TG 20:5_34:1

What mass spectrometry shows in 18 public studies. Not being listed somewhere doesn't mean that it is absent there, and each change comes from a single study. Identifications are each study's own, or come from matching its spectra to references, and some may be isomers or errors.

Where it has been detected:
- blood plasma (Homo sapiens) [4 studies]
- liver (Mus musculus) [2 studies]
- blood plasma (Mus musculus) [2 studies]
- blood serum (Bos taurus) [1 study]
- melanoma xenograft tumor (Homo sapiens with Mus musculus) [1 study]
- blood serum (Homo sapiens) [1 study]
- umbilical cord blood plasma (Homo sapiens) [1 study]
- MCF-7 cells (Homo sapiens) [1 study]
- T-47D cells (Homo sapiens) [1 study]
- feces (Homo sapiens) [1 study]
- A549 cells (Homo sapiens) [1 study]
- liver tumor (Mus musculus) [1 study]
- white adipose tissue (Myotis lucifugus) [1 study]
- liver (Rattus norvegicus) [1 study]

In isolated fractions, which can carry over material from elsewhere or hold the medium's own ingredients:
- SH-SY5Y cells, endolysosomes (Homo sapiens) [1 study]

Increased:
- long-chain triglyceride ketogenic diet vs control diet [plasma of mice bearing A375 human melanoma xenografts]: 2.3-fold (n=11)
- LCT-MCT ketogenic diet vs control diet [plasma of mice bearing A375 human melanoma xenografts]: 2.1-fold (n=10)
- long-chain triglyceride ketogenic diet vs control diet [plasma of mice bearing WM3000 human melanoma xenografts]: 4.7-fold (n=12)
- LCT-MCT ketogenic diet vs control diet [plasma of mice bearing WM3000 human melanoma xenografts]: 5-fold (n=12); this study has 2 more such comparisons
- TLR3 ligand (48 h) vs no ligand, both preloaded with acetylated LDL [bone marrow-derived macrophages from male C57BL/6J mice]: 6.9-fold (n=4)
- TLR4 ligand (48 h) vs no ligand, both preloaded with acetylated LDL [bone marrow-derived macrophages from male C57BL/6J mice]: 25-fold (n=4)
- TLR7 ligand (48 h) vs no ligand, both preloaded with acetylated LDL [bone marrow-derived macrophages from male C57BL/6J mice]: 13-fold (n=4)
- TLR9 ligand (48 h) vs no ligand, both preloaded with acetylated LDL [bone marrow-derived macrophages from male C57BL/6J mice]: 1.6-fold (n=4)
- high fat diet vs control diet, both PBS injected [liver of adult male C57BL/6N mice]: 8.1-fold (n=4)
- giredestrant (1 nM, 7 days) vs DMSO [human MCF-7 breast cancer cells]: 3.4-fold (n=4)
- palbociclib (200 nM, 7 days) vs DMSO [human MCF-7 breast cancer cells]: 1.6-fold (n=4)
- giredestrant plus palbociclib (7 days) vs DMSO [human MCF-7 breast cancer cells]: 6.1-fold (n=4)
- giredestrant plus palbociclib (7 days) vs DMSO [human T-47D breast cancer cells]: 1.7-fold (n=4)